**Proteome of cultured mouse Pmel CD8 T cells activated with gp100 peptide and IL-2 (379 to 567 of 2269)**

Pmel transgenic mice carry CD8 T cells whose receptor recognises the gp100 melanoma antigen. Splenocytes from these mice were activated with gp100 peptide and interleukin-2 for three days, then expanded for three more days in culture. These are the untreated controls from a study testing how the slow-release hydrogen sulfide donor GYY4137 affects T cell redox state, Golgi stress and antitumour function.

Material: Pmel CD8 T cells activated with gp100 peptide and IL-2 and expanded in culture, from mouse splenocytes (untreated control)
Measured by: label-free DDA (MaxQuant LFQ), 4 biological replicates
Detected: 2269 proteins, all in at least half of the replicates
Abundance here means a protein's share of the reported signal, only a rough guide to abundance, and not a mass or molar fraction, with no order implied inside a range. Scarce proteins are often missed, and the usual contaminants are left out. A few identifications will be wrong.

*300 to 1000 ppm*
Acetyl-CoA acetyltransferase, mitochondrial (Acat1)
Alpha-centractin (Actr1a)
Alcohol dehydrogenase class-3 (Adh5)
Activator of 90 kDa heat shock protein ATPase homolog 1 (Ahsa1)
Annexin A5 (Anxa5)
AP-2 complex subunit beta (Ap2b1)
Adenine phosphoribosyltransferase (Aprt)
Sodium/potassium-transporting ATPase subunit alpha-1 (Atp1a1)
ATP synthase F(0) complex subunit e, mitochondrial (Atp5me)
ATP synthase peripheral stalk subunit b, mitochondrial (Atp5pb)
Multifunctional protein CAD (Cad)
Cullin-associated NEDD8-dissociated protein 1 (Cand1)
Caprin-1 (Caprin1)
Hsp90 co-chaperone Cdc37 (Cdc37)
CUGBP Elav-like family member 2 (Celf2)
Charged multivesicular body protein 4b (Chmp4b)
Casein kinase II subunit beta (Csnk2b)
Cytochrome b5 (Cyb5a)
CYFIP-related Rac1 interactor B (Cyrib)
Aspartate--tRNA ligase, cytoplasmic (Dars1)
Drebrin-like protein (Dbnl)
D-dopachrome decarboxylase (Ddt)
Spliceosome RNA helicase Ddx39b (Ddx39b)
Dihydrofolate reductase (Dhfr)
DnaJ homolog subfamily A member 2 (Dnaja2)
DnaJ homolog subfamily C member 8 (Dnajc8)
Eukaryotic translation initiation factor 1 (Eif1)
Eukaryotic translation initiation factor 1A, X-chromosomal (Eif1ax)
Translation initiation factor eIF2B subunit beta (Eif2b2)
Eukaryotic translation initiation factor 3 subunit D (Eif3d)
Eukaryotic translation initiation factor 3 subunit I (Eif3i)
Eukaryotic translation initiation factor 3 subunit K (Eif3k)
Eukaryotic initiation factor 4A-III (Eif4a3)
Elongin-C (Eloc)
Bifunctional glutamate/proline--tRNA ligase (Eprs1)
Eukaryotic peptide chain release factor subunit 1 (Etf1)
Electron transfer flavoprotein subunit alpha, mitochondrial (Etfa)
Peptidyl-prolyl cis-trans isomerase FKBP3 (Fkbp3)
Formin-like protein 1 (Fmnl1)
Neutral alpha-glucosidase AB (Ganab)
Trifunctional purine biosynthetic protein adenosine-3 (Gart)
Glia maturation factor gamma (Gmfg)
Aspartate aminotransferase, cytoplasmic (Got1)
Glycerol-3-phosphate dehydrogenase, mitochondrial (Gpd2)
Eukaryotic peptide chain release factor GTP-binding subunit ERF3A (Gspt1/Gspt2)
Hydroxymethylglutaryl-CoA synthase, cytoplasmic (Hmgcs1)
Heterogeneous nuclear ribonucleoprotein D-like (Hnrnpdl)
Heterogeneous nuclear ribonucleoprotein U-like protein 2 (Hnrnpul2)
Inositol monophosphatase 1 (Impa1)
Importin-5 (Ipo5)
KH domain-containing, RNA-binding, signal transduction-associated protein 1 (Khdrbs1)
Far upstream element-binding protein 2 (Khsrp)
Galectin-3 (Lgals3)
Leucine-rich repeat-containing protein 59 (Lrrc59)
U6 snRNA-associated Sm-like protein LSm8 (Lsm8)
Protein mago nashi homolog 2 (Magohb/Magoh)
Microtubule-associated protein RP/EB family member 1 (Mapre1)
DNA replication licensing factor MCM4 (Mcm4)
DNA replication licensing factor MCM5 (Mcm5)
DNA replication licensing factor MCM6 (Mcm6)
NAD-dependent malic enzyme, mitochondrial (Me2)
S-methyl-5'-thioadenosine phosphorylase (Mtap)
Cytochrome c oxidase subunit 2 (Mtco2)
C-1-tetrahydrofolate synthase, cytoplasmic (Mthfd1)
Monofunctional C1-tetrahydrofolate synthase, mitochondrial (Mthfd1l)
Major vault protein (Mvp)
Myb-binding protein 1A (Mybbp1a)
Nucleosome assembly protein 1-like 4 (Nap1l4)
Asparagine--tRNA ligase, cytoplasmic (Nars1)
Nucleolar and coiled-body phosphoprotein 1 (Nolc1)
RNA cytosine C(5)-methyltransferase NSUN2 (Nsun2)
Nuclear migration protein nudC (Nudc)
Ornithine aminotransferase, mitochondrial (Oat)
Obg-like ATPase 1 (Ola1)
Programmed cell death protein 5 (Pdcd5)
Pyruvate dehydrogenase E1 component subunit beta, mitochondrial (Pdhb)
Prefoldin subunit 2 (Pfdn2)
6-phosphogluconate dehydrogenase, decarboxylating (Pgd)
Phosphoglucomutase-1 (Pgm1)
Peptidyl-prolyl cis-trans isomerase D (Ppid)
Serine/threonine-protein phosphatase PP1-alpha catalytic subunit (Ppp1ca)
Thioredoxin-dependent peroxide reductase, mitochondrial (Prdx3)
Prolyl endopeptidase (Prep)
Glucosidase 2 subunit beta (Prkcsh)
Protein arginine N-methyltransferase 1 (Prmt1)
Pre-mRNA-processing factor 19 (Prpf19)
Proteasome subunit beta type-3 (Psmb3)
Proteasome subunit beta type-4 (Psmb4)
26S proteasome regulatory subunit 7 (Psmc2)
26S proteasome regulatory subunit 6A (Psmc3)
26S proteasome regulatory subunit 8 (Psmc5)
26S proteasome regulatory subunit 10B (Psmc6)
26S proteasome non-ATPase regulatory subunit 14 (Psmd14)
26S proteasome non-ATPase regulatory subunit 4 (Psmd4)
26S proteasome non-ATPase regulatory subunit 8 (Psmd8)
Ras-related protein Rab-7a (Rab7a)
RNA-binding protein Raly (Raly)
Arginine--tRNA ligase, cytoplasmic (Rars1)
Histone-binding protein RBBP7 (Rbbp7)
Replication protein A 14 kDa subunit (Rpa3)
Large ribosomal subunit protein eL13 (Rpl13)
Large ribosomal subunit protein uL13 (Rpl13a)
Large ribosomal subunit protein eL15 (Rpl15)
Large ribosomal subunit protein uL22 (Rpl17)
Large ribosomal subunit protein uL14 (Rpl23)
Large ribosomal subunit protein eL28 (Rpl28)
Large ribosomal subunit protein eL30 (Rpl30)
Large ribosomal subunit protein uL4 (Rpl4)
Small ribosomal subunit protein uS17 (Rps11)
Small ribosomal subunit protein uS15 (Rps13)
Small ribosomal subunit protein eS1 (Rps3a)
Small ribosomal subunit protein uS4 (Rps9)
Ribonucleoside-diphosphate reductase large subunit (Rrm1)
RNA-splicing ligase RtcB homolog (Rtcb)
Protein S100-A4 (S100a4)
SUMO-activating enzyme subunit 1 (Sae1)
SAM and SH3 domain-containing protein 3 (Sash3)
Septin-2 (Septin2)
Septin-6 (Septin6)
Septin-9 (Septin9)
Splicing factor 3B subunit 3 (Sf3b3)
Staphylococcal nuclease domain-containing protein 1 (Snd1)
U2 small nuclear ribonucleoprotein A' (Snrpa1)
NHP2-like protein 1 (Snu13)
Signal peptidase complex subunit 3 (Spcs3)
Serine/arginine-rich splicing factor 1 (Srsf1)
Lupus La protein homolog (Ssb)
Translocon-associated protein subunit alpha (Ssr1)
FACT complex subunit SSRP1 (Ssrp1)
Hsc70-interacting protein (St13)
Signal transducer and activator of transcription 3 (Stat3)
Protein SGT1 homolog (Sugt1)
Transaldolase (Taldo1)
Transferrin receptor protein 1 (Tfrc)
Transformer-2 protein homolog beta (Tra2b)
Translin (Tsn)
Thioredoxin-like protein 1 (Txnl1)
Uridine 5'-monophosphate synthase (Umps)
Tryptophan--tRNA ligase, cytoplasmic (Wars1)
Exportin-1 (Xpo1)
Y-box-binding protein 1 (Ybx1)

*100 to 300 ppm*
Aminoacyl tRNA synthase complex-interacting multifunctional protein 1 (Aimp1)
Annexin A11 (Anxa11)
Apoptosis inhibitor 5 (Api5)
PRA1 family protein 3 (Arl6ip5)
Calponin-2 (Cnn2)
ATP-dependent RNA helicase DDX1 (Ddx1)
ATP-dependent RNA helicase DHX15 (Dhx15)
116 kDa U5 small nuclear ribonucleoprotein component (Eftud2)
Fatty acid-binding protein 5 (Fabp5)
Protein FAM107B (Fam107b)
Peptidyl-prolyl cis-trans isomerase FKBP4 (Fkbp4)
Far upstream element-binding protein 1 (Fubp1)
H-2 class I histocompatibility antigen, Q7 alpha chain (H2-Q7/H2-Q9)
Hypoxia up-regulated protein 1 (Hyou1)
Jupiter microtubule associated homolog 1 (Jpt1)
Lon protease homolog, mitochondrial (Lonp1)
Leukotriene A-4 hydrolase (Lta4h)
Mitotic spindle assembly checkpoint protein MAD2A (Mad2l1)
Large ribosomal subunit protein bL12m (Mrpl12)
Ubiquitin-like protein NEDD8 (Nedd8)
Polyadenylate-binding protein 2 (Pabpn1)
PC4 and SFRS1-interacting protein (Psip1)
Proteasome subunit beta type-9 (Psmb9)
26S proteasome regulatory subunit 4 (Psmc1)
26S proteasome non-ATPase regulatory subunit 1 (Psmd1)
26S proteasome non-ATPase regulatory subunit 13 (Psmd13)
26S proteasome non-ATPase regulatory subunit 7 (Psmd7)
Proteasome activator complex subunit 3 (Psme3)
Phosphoserine phosphatase (Psph)
Ras-related protein Rab-2A (Rab2a)
Ras-related protein Rab-5C (Rab5c)
Ribonuclease inhibitor (Rnh1)
ADP/ATP translocase 1 (Slc25a4)
Solute carrier family 2, facilitated glucose transporter member 3 (Slc2a3)
Translocon-associated protein subunit delta (Ssr4)
Serine-threonine kinase receptor-associated protein (Strap)
Protein THEMIS (Themis)
Transmembrane emp24 domain-containing protein 9 (Tmed9)
Transportin-1 (Tnpo1)
Mitochondrial import receptor subunit TOM40 homolog (Tomm40)
Tubulin beta-6 chain (Tubb6)
Thioredoxin domain-containing protein 5 (Txndc5)
Thioredoxin reductase 1, cytoplasmic (Txnrd1)
SUMO-activating enzyme subunit 2 (Uba2)
Ubiquitin carboxyl-terminal hydrolase isozyme L3 (Uchl3/Uchl4)
Ubiquitin carboxyl-terminal hydrolase isozyme L5 (Uchl5)
Ubiquitin carboxyl-terminal hydrolase 5 (Usp5)
5'-3' exoribonuclease 2 (Xrn2)